Title: Oryza sativa BGLU31 (Beta-glucosidase 31)

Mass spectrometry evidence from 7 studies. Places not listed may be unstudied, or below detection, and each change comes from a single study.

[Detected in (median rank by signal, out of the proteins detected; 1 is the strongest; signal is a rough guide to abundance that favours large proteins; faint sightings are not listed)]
  leaf (Oryza sativa with Magnaporthe oryzae) | #1400 of 2300 (1 study)
  seed | #2300 of 6000 (1 study)
  leaf | #3000 of 6800 (6 studies, 960 to 4300)
  seedling | #2500 of 4200 (1 study)

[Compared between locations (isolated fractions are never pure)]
  seed vs leaf — Oryza sativa — 2.3-fold higher (n=3)